## Mgst3, Glutathione S-transferase 3, mitochondrial in Mus musculus [Q9CPU4] (entries 1 to 153 of 307)

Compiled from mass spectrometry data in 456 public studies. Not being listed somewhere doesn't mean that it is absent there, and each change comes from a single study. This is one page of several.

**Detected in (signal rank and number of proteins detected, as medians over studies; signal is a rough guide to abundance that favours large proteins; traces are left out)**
- primary neurons — #79 of 9200 (1 study)
- liver-recruited macrophages — #190 of 4600 (1 study)
- gastric epithelial cells — #200 of 4400 (1 study)
- metaphase II oocytes — #130 of 1600 (1 study)
- mini-oocytes — #310 of 6000 (1 study)
- MII oocytes — #270 of 3800 (4 studies, 200 to 1300)
- 2-cell embryo — #210 of 1800 (2 studies, 150 to 270)
- germinal vesicle oocytes — #320 of 3800 (2 studies, 180 to 460)
- intestinal epithelial cells — #480 of 7300 (1 study)
- oocytes — #360 of 3600 (5 studies, 170 to 1800)
- left ventricle — #430 of 4800 (5 studies, 250 to 3100)
- 1-cell embryo — #280 of 2000 (2 studies, 150 to 420)
- large intestine — #580 of 7300 (1 study)
- cecum — #470 of 4200 (1 study)
- small intestine — #620 of 6900 (1 study)
- subcutaneous white adipose tissue — #580 of 6100 (3 studies, 260 to 1100)
- 4-cell embryo — #310 of 1700 (4 studies, 200 to 1700)
- small intestine epithelium — #500 of 4200 (2 studies, 300 to 690)
- skeletal muscle fibers — #310 of 1500 (3 studies, 210 to 540)
- heart infarct border zone — #440 of 2900 (1 study)
- heart — #500 of 3500 (30 studies, middle half 310 to 950)
- 8-cell embryo — #370 of 1900 (4 studies, 130 to 1500)
- hippocampal graft (Homo sapiens with Mus musculus) — #760 of 7600 (1 study)
- cardiomyocytes — #340 of 1600 (4 studies, 130 to 2500)
- colon epithelial cells — #660 of 5800 (4 studies, 140 to 1500)
- soleus muscle — #620 of 4500 (6 studies, 300 to 1200)
- right ventricle — #650 of 4800 (4 studies, 380 to 3000)
- blastocyst — #530 of 3100 (4 studies, 360 to 2300)
- mixed forebrain culture — #570 of 3300 (1 study)
- gonadal white adipocytes — #860 of 7600 (1 study)
- bone marrow-derived macrophages (Mus musculus with Mycobacterium avium) — #460 of 2100 (1 study)
- hippocampal neurons — #850 of 7300 (2 studies, 780 to 920)
- alveolar macrophages — #640 of 4000 (1 study)
- stomach — #890 of 7700 (3 studies, 450 to 1300)
- morula — #500 of 2400 (4 studies, 150 to 1600)
- aortic root — #510 of 2400 (1 study)
- corpus callosum — #750 of 5100 (2 studies, 330 to 1200)
- bone marrow-derived macrophages — #860 of 6200 (6 studies, 450 to 4100)
- intestinal villus — #350 of 1000 (1 study)
- medial prefrontal cortex — #550 of 2400 (1 study)
- full-grown oocytes — #640 of 3200 (2 studies, 490 to 780)
- jejunum — #840 of 5400 (3 studies, 460 to 3500)
- striatum — #880 of 5700 (5 studies, 500 to 4600)
- gonadal adipose tissue — #940 of 6400 (1 study)
- triceps brachii muscle — #550 of 2000 (1 study)
- colon — #750 of 3700 (8 studies, middle half 620 to 1000)
- hepatoma cells — #1200 of 8600 (1 study)
- cerebellum — #990 of 5700 (6 studies, 330 to 3100)
- intestinal juice — #250 of 370 (1 study)
- cortical neurons — #950 of 4800 (8 studies, middle half 810 to 1600)
- brainstem — #800 of 3300 (1 study)
- forebrain excitatory neurons — #950 of 4700 (1 study)
- dorsal root ganglion — #1300 of 8800 (2 studies, 1200 to 1400)
- hippocampus — #910 of 4200 (33 studies, middle half 700 to 1200)
- late 2-cell embryo — #1000 of 5200 (2 studies, 360 to 1700)
- tibialis anterior muscle — #630 of 2000 (3 studies, 460 to 820)
- kidney cortex — #580 of 1700 (1 study)
- skeletal muscle — #850 of 3600 (11 studies, middle half 370 to 1100)
- hypothalamus — #1100 of 6000 (7 studies, 460 to 3200)
- cortex — #830 of 3400 (4 studies, 580 to 1400)
- lymph node fibroblastic reticular cells — #760 of 2800 (1 study)
- hippocampal slice culture — #610 of 1800 (1 study)
- superior mesenteric artery — #720 of 2400 (1 study)
- brain — #1100 of 5200 (36 studies, middle half 500 to 1500)
- feces (microbial community with Mus musculus) — #410 of 750 (1 study)
- kidney — #1000 of 4800 (22 studies, middle half 640 to 1800)
- small cell lung cancer cells — #1200 of 5700 (1 study)
- adipose tissue — #1200 of 6500 (1 study)
- Hepa 1-6 cells — #1200 of 6100 (2 studies, 350 to 2000)
- pancreatic cancer cells — #1300 of 7100 (1 study)
- gastrocnemius muscle — #810 of 2700 (7 studies, 240 to 1000)
- brain endothelial cells — #1100 of 4900 (4 studies, 490 to 2100)
- subcutaneous adipose tissue — #1200 of 6200 (2 studies, 680 to 1800)
- caudate putamen — #610 of 1500 (1 study)
- late 1-cell embryo — #1200 of 5200 (2 studies, 510 to 1800)
- medial forebrain bundle — #620 of 1500 (1 study)
- cone photoreceptors — #560 of 1100 (1 study)
- 3T3-L1 adipocytes — #780 of 2200 (1 study)
- intestinal crypt (Paneth cell-enriched) — #530 of 1000 (1 study)
- bone marrow — #1300 of 6200 (3 studies, 560 to 3800)
- intestinal smooth muscle — #520 of 960 (1 study)
- C2C12 myotubes — #1000 of 3700 (4 studies, 780 to 1200)
- brown adipose tissue — #1100 of 4500 (10 studies, middle half 880 to 1400)
- ventral mesencephalon — #670 of 1500 (1 study)
- glomeruli — #1800 of 9700 (1 study)
- feces — #570 of 990 (1 study)
- intestine — #1600 of 7800 (2 studies, 350 to 2900)
- thoracic aorta — #1600 of 7900 (1 study)
- AML12 cells — #1400 of 5800 (2 studies, 1100 to 1700)
- kidney (Mus musculus with Mouse kidney parvovirus) — #850 of 2100 (1 study)
- quadriceps muscle — #1300 of 4700 (2 studies, 1100 to 1500)
- intestinal organoids — #1300 of 4600 (3 studies, 820 to 1500)
- proximal colon — #1400 of 5900 (1 study)
- distal colon — #1400 of 6000 (1 study)
- cerebral cortex — #1300 of 4800 (14 studies, middle half 670 to 1800)
- spinal cord — #1400 of 5300 (2 studies, 960 to 1800)
- retina — #1300 of 4800 (7 studies, 560 to 3000)
- cultured microglia — #1800 of 7000 (1 study)
- kidney tubules — #1700 of 6100 (2 studies, 1700 to 1800)
- lung — #1800 of 6500 (12 studies, middle half 1300 to 2900)
- skin — #1600 of 5100 (2 studies, 840 to 2400)
- olfactory bulb — #1300 of 3200 (2 studies, 770 to 1800)
- cerebral microvessels — #1100 of 2300 (1 study)
- oocytes and preimplantation embryos — #1200 of 2600 (1 study)
- heart left ventricle — #1200 of 2500 (6 studies, 49 to 2300)
- visceral adipose tissue — #1900 of 6300 (2 studies, 1000 to 2700)
- right atrium — #1800 of 5500 (2 studies, 390 to 3200)
- embryonic fibroblasts — #2000 of 6700 (8 studies, middle half 1500 to 2200)
- thalamus — #1700 of 5200 (2 studies, 490 to 3000)
- spleen — #2200 of 7800 (8 studies, middle half 1800 to 2400)
- hippocampal CA pyramidal cell layer — #1500 of 3800 (1 study)
- left atrium — #1800 of 5300 (2 studies, 400 to 3300)
- nucleus accumbens — #1000 of 1500 (3 studies, 620 to 3200)
- IMG microglial cells — #2300 of 7700 (2 studies, 1600 to 2900)
- calvarial osteoblasts — #1800 of 4800 (1 study)
- fetal liver HSPCs — #1600 of 3800 (1 study)
- RAW264.7 cells — #2100 of 6200 (1 study)
- dentate gyrus — #1800 of 4700 (1 study)
- reticulocytes — #1200 of 1900 (1 study)
- colon epithelium (Mus musculus with Citrobacter rodentium) — #2200 of 6300 (1 study)
- colon (Mus musculus with Citrobacter rodentium) — #1900 of 4700 (1 study)
- ovary — #2500 of 7900 (1 study)
- circle of Willis — #1800 of 4000 (1 study)
- iKras PDAC cells — #2000 of 5100 (1 study)
- cultured hippocampal neurons — #1900 of 4400 (1 study)
- epididymal white adipose tissue — #2300 of 6200 (3 studies, 220 to 3300)
- paw skin — #2400 of 6900 (2 studies, 1600 to 3200)
- Paneth cells — #2000 of 4600 (1 study)
- sciatic nerve — #2500 of 6700 (4 studies, 1800 to 3000)
- dentate gyrus granule cell layer — #1900 of 3700 (1 study)
- back skin — #1800 of 3600 (1 study)
- cortico-hippocampal neurons — #1900 of 3800 (1 study)
- diaphragm — #2400 of 6100 (1 study)
- alveolar type 2 cells — #1900 of 3700 (1 study)
- osteoclasts — #1900 of 3400 (1 study)
- BV-2 cells — #2700 of 7100 (2 studies, 1200 to 4200)
- rectus femoris muscle — #1700 of 2700 (1 study)
- microglia — #2700 of 7000 (5 studies, 2400 to 4700)
- liver — #2500 of 5700 (36 studies, middle half 1900 to 3300)
- ileum — #2600 of 6100 (1 study)
- spinal cord macrophages — #3100 of 8400 (1 study)
- aorta — #2400 of 4800 (1 study)
- pancreatic cancer organoids — #2500 of 5100 (1 study)
- cortical cultures (Mus musculus with Human alphaherpesvirus 1) — #2200 of 4100 (1 study)
- spinal cord stem cell cultures — #2500 of 4900 (1 study)
- cortical cultures — #2300 of 4200 (1 study)
- glomerulus — #2600 of 5100 (2 studies, 1900 to 3300)
- saliva — #1900 of 2700 (1 study)
- pancreas — #3200 of 7400 (2 studies, 2500 to 3800)
- Paneth cells (Mus musculus with Salmonella enterica) — #2500 of 4600 (1 study)
- peritoneal macrophages — #3100 of 6800 (1 study)
- testis — #3700 of 9500 (2 studies, 3200 to 4200)
- reprogrammed hepatocytes — #2400 of 3800 (1 study)